**Small molecules in lung of male C57BL/6N mice fed a low-fat control diet**

Male C57BL/6N mice aged 6–7 weeks were fed a low-fat control chow (10% of calories from fat) for 150 days. Lungs were then flash frozen, and derivatized extracts were profiled by gas chromatography time-of-flight mass spectrometry, which mainly covers amino acids, organic acids, sugars, fatty acids and sterols.

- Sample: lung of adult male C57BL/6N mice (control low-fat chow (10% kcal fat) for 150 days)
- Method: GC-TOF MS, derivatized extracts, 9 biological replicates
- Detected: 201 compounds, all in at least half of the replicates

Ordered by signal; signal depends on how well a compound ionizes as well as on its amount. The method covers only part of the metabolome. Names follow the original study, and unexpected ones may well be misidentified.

1. Cholesterol
2. Glycine
3. Urea
4. Stearic acid
5. Pyroglutamic acid
6. Alanine
7. Glucose
8. Taurine
9. Lactic acid
10. Leucine
11. Phosphate
12. Glycerol
13. Valine
14. Glutamic acid
15. Aspartic acid
16. Serine
17. Palmitic acid
18. Hypoxanthine
19. Proline
20. Isoleucine
21. Ethanolamine
22. Citric acid
23. Threonine
24. Pelargonic acid
25. Glycerol 3-phosphate
26. Inosine
27. Phenylalanine
28. Myristic acid
29. Tyrosine
30. Lauric acid
31. Creatinine
32. Uracil
33. Nicotinamide
34. 2-Hydroxybutyric acid
35. Maltose
36. Aminomalonic acid
37. Cysteine
38. Asparagine
39. Xanthine
40. Hydroxycarbamate
41. MG 16:0
42. Tryptophan
43. Methionine
44. Malic acid
45. Lysine
46. Pyrophosphate
47. Phosphoenolpyruvic acid
48. 1,5-Anhydroglucitol
49. Arachidonic acid
50. 2,5-Dihydroxypyrazine
51. Fumaric acid
52. Benzoic acid
53. Threonic acid
54. Glucose 6-phosphate
55. N-Methylalanine
56. Palmitoleic acid
57. IMP
58. Glutamine
59. Oleic acid
60. Mannose
61. Fructose 6-phosphate
62. Sulfuric acid
63. 3-Hydroxybutyric acid
64. Phosphoethanolamine
65. Uric acid
66. Heptadecanoic acid
67. Dehydroascorbic acid
68. 2-Hydroxyvaleric acid
69. CMP
70. Arachidic acid
71. Fructose
72. Hexose 6-phosphate
73. Phenylethylamine
74. Ribose
75. Uridine
76. Pyruvic acid
77. 3-Phosphoglyceric acid
78. Phenaceturic acid
79. Cholestanol
80. Glycerol bisphosphate
81. Ornithine
82. Hexuronic acid
83. 1,3-Propanediol
84. beta-Alanine
85. Lyxitol
86. alpha-Tocopherol
87. Oxalic acid
88. Ribulose 5-phosphate
89. Glyceric acid
90. AMP
91. MG 18:0
92. Fucose
93. Cystine
94. Ribitol
95. Adenine
96. 2-Deoxytetronic acid
97. Sorbitol
98. Linolenic acid
99. Glycolic acid
100. Methionine sulfoxide
101. Glucose 1-phosphate
102. Xylose
103. Ala-Ala
104. MG 18:1
105. Nonadecanoic acid
106. Linoleic acid
107. Octanol
108. Behenic acid
109. Histidine
110. Guanosine
111. Ribose 5-phosphate
112. Hexitol
113. 6-Phosphogluconic acid
114. Digalacturonic acid
115. 5-Methoxytryptamine
116. Xylitol
117. 5-Hydroxyindoleacetic acid
118. Xylonic acid
119. Hexonic acid
120. Docosahexaenoic acid
121. UDP-glucuronic acid
122. Capric acid
123. Adenosine
124. Cysteinylglycine
125. 2-Hydroxyglutaric acid
126. Isocitric acid
127. Succinic semialdehyde
128. Pseudouridine
129. GABA
130. Parabanic acid
131. Glutathione
132. Erythritol
133. Erythrono-1,4-lactone
134. Putrescine
135. Ascorbic acid
136. Galactinol
137. Thymidine
138. Nicotinic acid
139. Lactose
140. Adipic acid
141. Succinic acid
142. Ethanol phosphate
143. Squalene
144. Inositol 4-phosphate
145. Citrulline
146. Orotic acid
147. 3-Aminoglutaric acid
148. Xylulose
149. N-Acetylmannosamine
150. Isothreonic acid
151. Pentono-1,4-lactone
152. Fructose 1-phosphate
153. Glycerol 2-phosphate
154. Levoglucosan
155. 5'-Methylthioadenosine
156. Pipecolic acid
157. Octadecanol
158. Spermidine
159. Hexadecylglycerol
160. Shikimic acid
161. 3,6-Anhydrogalactose
162. Dodecanol
163. N-Acetylhexosamine
164. UDP-N-acetylglucosamine
165. Cellobiose
166. Ribonic acid
167. trans-4-Hydroxyproline
168. Maltotriose
169. Indole-3-lactic acid
170. Aconitic acid
171. Glucoheptulose
172. 4-Hydroxybutyric acid
173. Tartaric acid
174. Xanthosine
175. Pantothenic acid
176. Lactitol
177. Xylonolactone
178. Glycerol 3-galactoside
179. Enolpyruvate
180. Sucrose
181. Guanidoacetic acid
182. Gluconic acid
183. 4-Aminobutyric acid
184. gamma-Tocopherol
185. Raffinose
186. Galactonic acid
187. 1-Kestose
188. Threitol
189. p-Tolyl glucuronide
190. Glutaric acid
191. Gondoic acid
192. 4-Hydroxyhippuric acid
193. Isomaltose
194. Citramalic acid
195. 2,3-Dihydroxybutanoic acid
196. N-Acetylglutamic acid
197. Maleic acid
198. Galactose 6-phosphate
199. Indole-3-acetic acid
200. Melezitose
201. Melibiose

Cholesterol and stearic acid rank near the top together with glycine, urea and pyroglutamic acid. Lung tissue holds much blood, so circulating metabolites such as urea and glucose contribute to the profile.